# Corosolic acid methyl ester

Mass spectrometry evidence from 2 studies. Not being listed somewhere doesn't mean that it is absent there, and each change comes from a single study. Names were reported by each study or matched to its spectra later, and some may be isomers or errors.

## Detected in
* fruit (Prunus armeniaca)	1 study

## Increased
* phloem of green ash (Fraxinus pennsylvanica) trees infested by emerald ash borer, sampled in a natural forest; infested gallery phloem vs adjacent uninfested phloem: 8.1× (n=4)
* phloem of white ash (Fraxinus americana) trees infested by emerald ash borer, sampled in a natural forest; infested gallery phloem vs adjacent uninfested phloem: 5.7× (n=4)